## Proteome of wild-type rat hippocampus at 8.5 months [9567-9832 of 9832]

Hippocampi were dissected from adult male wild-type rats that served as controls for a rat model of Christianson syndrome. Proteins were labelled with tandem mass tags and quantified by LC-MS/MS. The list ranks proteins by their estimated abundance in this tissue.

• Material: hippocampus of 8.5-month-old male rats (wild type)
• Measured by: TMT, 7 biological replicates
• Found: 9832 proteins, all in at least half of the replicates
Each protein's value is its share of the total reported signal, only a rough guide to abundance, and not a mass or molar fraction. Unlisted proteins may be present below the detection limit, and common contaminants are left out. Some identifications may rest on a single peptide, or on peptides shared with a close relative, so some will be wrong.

gene name	protein id	name	share (ppm)
Zmat3	O08781	Zinc finger matrin-type protein 3	0.38
Lrwd1	A0A140UHX1	Leucine-rich repeat and WD repeat-containing protein 1	0.38
Gypc	Q6XFR6	Glycophorin-C	0.38
Itga11	F1LUU1	Integrin subunit alpha 11	0.38
Kcnab3	Q63494	Voltage-gated potassium channel subunit beta-3	0.38
Gse1	F1M4A7	Gse1 coiled-coil protein	0.38
Pole4	D3Z9P5	DNA polymerase epsilon subunit 4	0.38
Bbx	A1L1L0	HMG box transcription factor BBX	0.38
Armcx1	Q5U310	Armadillo repeat-containing X-linked protein 1	0.38
Unc13d	Q9R189	Protein unc-13 homolog D	0.38
B4galnt4	D4A750	Beta-1,4-N-acetylgalactosaminyltransferase	0.38
Pdp2	O88484	[Pyruvate dehydrogenase [acetyl-transferring]]-phosphatase 2, mitochondrial	0.38
Mpzl1	Q6AYT8	Myelin protein zero-like protein 1	0.38
Pthlh	P13085	Parathyroid hormone-related protein	0.37
Prss30	F1LQU8	Protease, serine, 30	0.37
Tmem132c	F1LYB3	Transmembrane protein 132C	0.37
Polr1f	D4ADH7	DNA-directed RNA polymerase subunit	0.37
Tmem128	B2RZ32	Transmembrane protein 128	0.37
Nsa2	Q2I0Y6		0.37
Col5a2	F1LQ00	Collagen type V alpha 2 chain	0.37
Gimap1	Q3LF76	GTPase, IMAP family member 1	0.37
Oprd1	P33533	Delta-type opioid receptor	0.37
Nsmce4a	D3Z9K8	Non-structural maintenance of chromosomes element 4	0.37
Xpc	D4A3D8	XPC complex subunit, DNA damage recognition and repair factor	0.37
Slco1a5	O88397	Solute carrier organic anion transporter family member 1A5	0.37
Rps6kb2	D4AE24	non-specific serine/threonine protein kinase	0.37
Elovl1	Q5U2Z8	Elongation of very long chain fatty acids protein 1	0.37
Dus1l	Q8K582	tRNA-dihydrouridine(16/17) synthase [NAD(P)(+)]-like	0.36
Usp38	D3Z8K5	ubiquitinyl hydrolase 1	0.36
Wdr53	D4ADI9	WD repeat domain 53	0.36
Dcst1	D3ZE12	DC-STAMP domain containing 1	0.36
Lrba	A0A0G2JY32		0.36
Cbln2	P98087	Cerebellin-2	0.36
Qpctl	B5DFI7	Glutaminyl-peptide cyclotransferase-like protein	0.36
Ing2	B5DEF8		0.36
Nudt22	Q6P9U1	Uridine diphosphate glucose pyrophosphatase NUDT22	0.36
Tmem132d	Q76HP2	Transmembrane protein 132D	0.36
Dennd3	D4A2H4	DENN domain containing 3	0.36
Ube2ql1	D3ZXV0		0.36
Cenpc	E9PSW8	Centromere protein C	0.36
Ankdd1a	D3Z8Z7	Ankyrin repeat and death domain containing 1A	0.36
Chd6	A0A0G2K1L7	Chromodomain helicase DNA binding protein 6	0.35
Rfc3	Q5M830	Replication factor C subunit 3	0.35
Elmo3	Q499U2	Engulfment and cell motility protein 3	0.35
Grid2ip	F1LU68	Delphilin	0.35
Gtdc1	Q53E76	tRNA-queuosine alpha-mannosyltransferase	0.35
St14	Q9JJI7	Suppressor of tumorigenicity 14 protein homolog	0.35
Cfap97	Q66H34	Cilia- and flagella-associated protein 97	0.35
Jag2	P97607	Protein jagged-2	0.34
Mgat2	Q09326	Alpha-1,6-mannosyl-glycoprotein 2-beta-N-acetylglucosaminyltransferase	0.34
Zfp236	F1LXC0	Zinc finger protein 236	0.34
Epha8	F1LMX3	Ephrin type-A receptor 8	0.34
Clk4	Q6AYK7	dual-specificity kinase	0.34
Slc35e2b	D4A0R5		0.34
Alox5	P12527	Polyunsaturated fatty acid 5-lipoxygenase	0.34
Btbd10	Q5EAP0	BTB (POZ) domain containing 10	0.34
Dok1	Q4QQV2	Docking protein 1	0.34
Pygo1	F1M5T3		0.33
Slc27a2	P97524	Long-chain fatty acid transport protein 2	0.33
Cabp7	Q66H96	Calcium-binding protein 7	0.33
Slc25a45	D3ZL04	Solute carrier family 25 member 45	0.33
Ninl	D4A5N1	Ninein-like	0.33
Tmem189	A0A0G2JUA8		0.33
Adap2	D3ZQG5	ArfGAP with dual PH domains 2	0.33
Ubox5	Q3T1H9	RING finger protein 37	0.33
Pde3b	Q63085	cGMP-inhibited 3',5'-cyclic phosphodiesterase 3B	0.33
Dennd2c	D3ZX30	DENN domain containing 2C	0.33
Xkr7	Q5GH56	XK-related protein 7	0.32
Trmt10b	Q5RJK3	tRNA methyltransferase 10 homolog B	0.32
Wdr46	Q6MGC3	WD repeat-containing protein 46	0.32
Slc11a2	A0A140TAD8	Solute carrier family 11 member 2	0.32
Hmox1	P06762	Heme oxygenase 1	0.32
Eapp	B5DF09	E2F-associated phosphoprotein	0.32
Cyp2b3	P13107	Cytochrome P450 2B3	0.32
Tgfb1	P17246	Transforming growth factor beta-1 proprotein	0.32
Kdm4b	A0A0G2JXG2	[histone H3]-trimethyl-L-lysine(9) demethylase	0.32
Fam53c	D3ZH55	Family with sequence similarity 53, member C	0.32
Msl1	D3ZBD0	Male-specific lethal 1 homolog	0.32
Irf2	A0A0G2K1F1		0.32
Ptges3l	M0R7Z4	Prostaglandin E synthase 3 like	0.31
Pcdhgb1	D3ZUH3		0.31
Cdk6	F1MA87	cyclin-dependent kinase	0.31
Adamts1	Q9WUQ1	A disintegrin and metalloproteinase with thrombospondin motifs 1	0.31
Aspn	Q5XIH1		0.31
Ift56	Q5U2N8	Intraflagellar transport protein 56	0.31
Efemp2	A0A0G2K2R5		0.31
Nsd2	D4A9J4	Nuclear receptor binding SET domain protein 2	0.31
Rrp7a	D4AE65	Ribosomal RNA-processing protein 7 homolog A	0.31
Or2y15	D3ZQ42	Olfactory receptor	0.31
Kctd15	B5DF44	Kctd15 protein	0.31
Hus1	D3ZNA8	Checkpoint protein	0.31
Thumpd2	A0A0G2KA02	THUMP domain containing 2	0.31
Rbl2	O55081	Retinoblastoma-like protein 2	0.31
Nod1	D4ADT7	Nucleotide-binding oligomerization domain-containing protein 1	0.31
Fem1c	D3ZZR4	Protein fem-1 homolog C	0.31
Mmp15	D3ZCG5	Matrix metallopeptidase 15	0.31
Grem2	D3ZXD0	Gremlin	0.31
Ccdc174	Q5PQS7	Coiled-coil domain-containing protein 174	0.31
Trim13	Q5M7V1	E3 ubiquitin-protein ligase TRIM13	0.3
Mfsd2a	B1WBW6	MFSD2 lysolipid transporter A, lysophospholipid	0.3
Zbtb7b	D4A579	Zinc finger and BTB domain-containing protein 7B	0.3
B3galnt1	Q6AY39	UDP-GalNAc:beta-1,3-N-acetylgalactosaminyltransferase 1	0.3
Tbp	Q66HB1	TATA box binding protein	0.3
Mlh1	P97679	DNA mismatch repair protein Mlh1	0.3
Cd93	Q9ET61	Complement component C1q receptor	0.3
Bicral	D4A240	BICRA like chromatin remodeling complex associated protein	0.3
Lin37	D4A503	Lin-37 DREAM MuvB core complex component	0.3
Trmt61a	Q6AY46	tRNA (adenine(58)-N(1))-methyltransferase catalytic subunit TRMT61A	0.3
Cfap300	Q68FQ4	Cilia- and flagella-associated protein 300	0.3
Kmt2e	A0A0G2JWF0	Lysine methyltransferase 2E	0.29
Pcgf5	B2RZ90	Polycomb group RING finger protein 5	0.29
Phf1	Q5XI49	PHD finger protein 1	0.29
Gpr34	Q6XCE7	Probable G-protein coupled receptor 34	0.29
Hnrnpl	F2Z3R2	Heterogeneous nuclear ribonucleoprotein L	0.29
Cldn14	Q5BJQ1	Claudin	0.29
Rpusd3	D4A6T2	RNA pseudouridine synthase D3	0.29
Znf672	Q642B2	Zinc finger protein 672	0.29
Cylc1	A0A0G2K3Y3		0.29
Pdlim3	A0A0G2JSM3	PDZ and LIM domain protein 3	0.29
Ccdc126	B5DEZ3	Coiled-coil domain containing 126	0.29
Lfng	Q924T4	Beta-1,3-N-acetylglucosaminyltransferase lunatic fringe	0.29
Kcnj12	Q6U7S0	Inward rectifier potassium channel Kir2.2/IRK2	0.29
Eps8l2	F7DLY1	Epidermal growth factor receptor kinase substrate 8-like protein 2	0.29
Zc3h12d	D4A0I4	Zinc finger CCCH type containing 12D	0.28
Slc7a3	G3V6I8	Solute carrier family 7 member 3	0.28
Slc35a3	Q6AXR5	UDP-N-acetylglucosamine transporter	0.28
Nwd1	A0A0G2JWP6	SIN3 transcription regulator family member B	0.28
Spsb2	Q5M877	SPRY domain-containing SOCS box protein 2	0.28
Or4c109	A0A0G2K3S0	Olfactory receptor	0.28
Mansc1	D4AE21	MANSC domain containing 1	0.28
Nim1k	D4A9H8	Serine/threonine-protein kinase NIM1	0.28
Myh15	A0A0G2JY53	Myosin, heavy chain 15	0.28
Erbb2	P06494	Receptor tyrosine-protein kinase erbB-2	0.28
Ell	D4A753	Elongation factor for RNA polymerase II	0.27
Sypl2	D4A6M0	Mitsugumin29	0.27
Cep120	D4A3J3	Centrosomal protein of 120 kDa	0.27
Tmco6	G3V979	Transmembrane and coiled-coil domains 6	0.27
Smad1	A0A0G2JSQ6	Mothers against decapentaplegic homolog	0.27
Slfn13	Q5U311	Schlafen family member 13	0.27
Bach1	D4ACD2	BTB domain and CNC homolog 1	0.27
Sh3bgr	D3ZU20	SH3 domain binding glutamate-rich protein	0.27
Polr1e	B0BN64	RNA polymerase I subunit E	0.27
Dbil5	P56702	Diazepam-binding inhibitor-like 5	0.27
Gnptg	B0BNH1		0.27
Zgpat	Q5PPF5	Zinc finger CCCH-type with G patch domain-containing protein	0.26
Nsun6	B1WC69	NOP2/Sun RNA methyltransferase 6	0.26
Oxct2a	Q5XIJ9	Succinyl-CoA:3-ketoacid coenzyme A transferase 2A, mitochondrial	0.26
Klhl29	D4AEF4	Kelch-like family member 29	0.26
Atg10	D4A9K6	Ubiquitin-like-conjugating enzyme ATG10	0.26
Cyp8b1	G3V8J2	Cytochrome P450 family 8 subfamily B member 1	0.26
Alox12e	D3ZQF9	Polyunsaturated fatty acid (12S)/(13S)-lipoxygenase, epidermal-type	0.26
Neu4	D3ZWB7	Sialidase-4	0.26
Ushbp1	Q3T1I3	Harmonin-binding protein USHBP1	0.26
Ndst2	D3ZD62	[heparan sulfate]-glucosamine N-sulfotransferase	0.26
Havcr2	P0C0K5	Hepatitis A virus cellular receptor 2 homolog	0.25
Isg20l2	Q6AXU3	Interferon-stimulated 20 kDa exonuclease-like 2	0.25
Ap5m1	Q499N2	AP-5 complex subunit mu-1	0.25
Stk31	A0A0G2JWJ2	Serine threonine kinase 31	0.25
Cln3	Q5XIH8	Battenin	0.25
Pagr1	Q5M865	PAXIP1-associated glutamate-rich protein 1	0.25
Sec61g	B5DEL7		0.25
Ggnbp2	Q6GVH5	Gametogenetin-binding protein 2	0.25
Mbip	F1LRS1	MAP3K12 binding inhibitory protein 1	0.25
Tcn2	G3V6K1	Transcobalamin-2	0.25
Pinx1	A4L691	PIN2/TERF1-interacting telomerase inhibitor 1	0.25
Idua	D3ZE16	Alpha-L-iduronidase	0.25
Ceacam1	P16573	Cell adhesion molecule CEACAM1	0.25
Rimklbl1	D4ADZ3	N-acetylaspartylglutamate synthase	0.25
Ssty1	M0R5K0		0.25
Pwwp2a	B2RYP9	PWWP domain containing 2A	0.25
Hs6st2	D3ZEK5	Heparan-sulfate 6-O-sulfotransferase	0.25
Cutc	D4A6T5	Copper homeostasis protein cutC homolog	0.25
2510039O18Rikl	D3ZLT7	RIKEN cDNA 2510039O18 gene like	0.25
Hmgcr	P51639	3-hydroxy-3-methylglutaryl-coenzyme A reductase	0.25
Odc1	P09057	Ornithine decarboxylase	0.25
Fmo5	Q8K4C0	Flavin-containing monooxygenase 5	0.24
Gdf11	Q9Z217	Growth/differentiation factor 11	0.24
Ncaph2	Q4V8I2	Condensin-2 complex subunit H2	0.24
Hspa1l	P55063	Heat shock 70 kDa protein 1-like	0.24
Peli2	D3ZSK3	E3 ubiquitin-protein ligase pellino homolog	0.24
Pias4	B5DFF9	E3 SUMO-protein ligase PIAS4	0.24
Traf1	A0A1B0GWT3		0.24
Loxl3	D3ZP82	Lysyl oxidase homolog	0.24
Sap30l	D3ZJK3	Histone deacetylase complex subunit SAP30L	0.24
Alox15	Q02759	Polyunsaturated fatty acid lipoxygenase ALOX15	0.24
Sox14	B7SZV3	SRY-box transcription factor 14	0.24
Apon	Q5M890		0.23
Pcdha13	I6LBW4	Protocadherin alpha 3	0.23
Il16	D4A4I9	Pro-interleukin-16	0.23
Toe1	A0A0G2JZE8	Target of EGR1 protein 1	0.23
Serpinb8	A0A0G2K7H6	Serpin B12	0.23
Ccnl2	A0A0H2UHQ5	Cyclin L2	0.23
Bcl7b	B1H245	BAF chromatin remodeling complex subunit BCL7B	0.23
Gstcd	A0A0G2K635	Glutathione S-transferase C-terminal domain-containing protein	0.23
Col14a1	D3ZZT9	Collagen alpha-1(XIV) chain	0.23
Siglec1	A0A0G2K320	Sialoadhesin	0.23
Bst1	Q63072	ADP-ribosyl cyclase/cyclic ADP-ribose hydrolase 2	0.23
Tjp3	D3Z8G7	Tight junction protein 3	0.23
Olig1	Q9WUQ3	Oligodendrocyte transcription factor 1	0.23
Rfng	Q9R1U9	Beta-1,3-N-acetylglucosaminyltransferase radical fringe	0.23
Rxylt1	F7EM09		0.23
LOC681367	M0RDC2		0.22
Slc17a5	Q5Q0U0	Sialin	0.22
Fzd7	D4ACM8	Frizzled class receptor 7	0.22
Dusp6	Q64346	Dual specificity protein phosphatase 6	0.22
Fuz	Q3B756	Protein fuzzy homolog	0.22
Ptpn18	F1M8E7	protein-tyrosine-phosphatase	0.22
Flvcr1	M0RB11	Choline/ethanolamine transporter FLVCR1	0.22
Hps6	Q7M733	BLOC-2 complex member HPS6	0.22
Bak1	Q9JK59		0.22
Abcc10	D3ZX04	ATP-binding cassette sub-family C member 10	0.22
Srgn	P04917	Serglycin	0.22
Trim8	D3ZQE3	E3 ubiquitin-protein ligase TRIM8	0.22
Grpel2	D4A676		0.22
Cd22	D3ZD88	B-cell receptor CD22	0.22
Rin3	D3ZFZ0	Ras and Rab interactor 3	0.22
Xylt1	Q9EPI1	Xylosyltransferase 1	0.22
Alg12	B1WBY3	Mannosyltransferase	0.22
Cacna1g	A0A0G2K1Q5	Calcium voltage-gated channel subunit alpha1 G	0.22
Drc3	Q5XI54	Dynein regulatory complex subunit 3	0.22
Papln	D3ZD40	Papilin, proteoglycan-like sulfated glycoprotein	0.22
Med25	D3ZJW8	Mediator of RNA polymerase II transcription subunit 25	0.22
Adam19	D3ZPM7	ADAM metallopeptidase domain 19	0.22
Kif17	D3ZYC9	Kinesin family member 17	0.22
Bbs12	D3ZYF7		0.21
Zfp219	Q66H48		0.21
Magi2	D3ZY03	Membrane associated guanylate kinase, WW and PDZ domain containing 2	0.21
Lacc1	D3ZCD2	Laccase domain containing 1	0.21
Snapc1	F7ES94	Small nuclear RNA activating complex, polypeptide 1	0.21
Lix1	D3ZAG6	Limb and CNS expressed 1	0.21
Cox8a	P80433	Cytochrome c oxidase subunit 8A, mitochondrial	0.21
Slbp	B3DM97	Histone RNA hairpin-binding protein	0.21
Cnksr3	Q5SGD7	Connector enhancer of kinase suppressor of ras 3	0.21
Tmbim1	A0A0G2K6F5		0.21
Slfn5	F1LX81	Schlafen family member 5	0.21
Phldb2	A0A1W2Q6E5	Pleckstrin homology-like domain, family B, member 2	0.21
Plce1	Q99P84	1-phosphatidylinositol 4,5-bisphosphate phosphodiesterase epsilon-1	0.21
Drd5	G3V6N6	D(1B) dopamine receptor	0.2
Eva1c	D4A895	Eva-1 homolog C	0.2
Chd1l	D4ACG6	Chromodomain-helicase-DNA-binding protein 1-like	0.2
Afap1l1	D4AB98	Actin filament-associated protein 1-like 1	0.2
Intu	M0R7I8	Protein inturned	0.2
Or4c107	D3Z7Z1	Olfactory receptor	0.2
Ypel4	Q5XID5	Protein yippee-like 4	0.2
Sema6b	O70141	Semaphorin-6B	0.2
Ctse	P16228	Cathepsin E	0.19
Galnt6	D4A864	Polypeptide N-acetylgalactosaminyltransferase	0.19
Taf4	A0A0G2K849	TATA-box binding protein associated factor 4	0.19
Rpp14	D4A157		0.19
Frmd6	F1LR29		0.19
Tspan12	Q569A2	Tetraspanin-12	0.19
Zik1	M0RA43	Zinc finger protein interacting with ribonucleoprotein K	0.19
Pigm	Q9EQY6	GPI alpha-1,4-mannosyltransferase I, catalytic subunit	0.19
Ddx54	D3ZHY6	ATP-dependent RNA helicase DDX54	0.19
Notch4	Q6MG89		0.19
Wnt5a	Q9QXQ7	Protein Wnt-5a	0.19
Htr2a	P14842	5-hydroxytryptamine receptor 2A	0.18
Rnft1	D3ZG84	E3 ubiquitin-protein ligase RNFT1	0.17
Kdm8	Q497B8	Bifunctional peptidase and arginyl-hydroxylase JMJD5	0.17
Dnmt3a	Q1LZ53	DNA (cytosine-5)-methyltransferase 3A	0.17
Atp13a2	F1MAA4	Polyamine-transporting ATPase 13A2	0.17
Mmp2	P33436	72 kDa type IV collagenase	0.17
Ripk1	D3ZYL0	Receptor-interacting serine/threonine-protein kinase 1	0.17
Tyrobp	Q6X9T7	TYRO protein tyrosine kinase-binding protein	0.17
Cmtm3	B5DFL6		0.16
Rorb	F1LQ88	RAR-related orphan receptor B	0.15